# Nuclease SbcCD subunit D (sbcD), Pseudomonas aeruginosa

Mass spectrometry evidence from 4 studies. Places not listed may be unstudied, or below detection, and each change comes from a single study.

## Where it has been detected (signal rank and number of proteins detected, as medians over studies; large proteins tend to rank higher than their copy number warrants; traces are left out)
  cultured cells: rank 2000 of 4100 (3 studies, 1200 to 2600)

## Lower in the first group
  hydrogen peroxide (2 h) vs untreated 2 h control, in Pseudomonas aeruginosa clinical isolate LESB58 grown in cation-adjusted Mueller-Hinton broth: 1.8-fold (n=4)
  nutrient-replete growth vs 48 h nitrogen starvation, in Pseudomonas aeruginosa UCBPP-PA14 cells in MOPS minimal medium: 1.7-fold (n=4)